Title: LRRFIP2 – LRR binding FLII interacting protein 2, Chlorocebus sabaeus

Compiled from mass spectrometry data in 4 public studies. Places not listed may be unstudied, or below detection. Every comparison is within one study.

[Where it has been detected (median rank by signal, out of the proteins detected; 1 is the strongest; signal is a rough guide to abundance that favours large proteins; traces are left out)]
• COS-7 cells; #3100 of 7900 (1 study)
• Vero E6 cells; #2800 of 5100 (2 studies, 2400 to 3200)
• Vero E6 cells (Chlorocebus sabaeus with Severe acute respiratory syndrome coronavirus 2); #2600 of 4400 (3 studies, 1500 to 2900)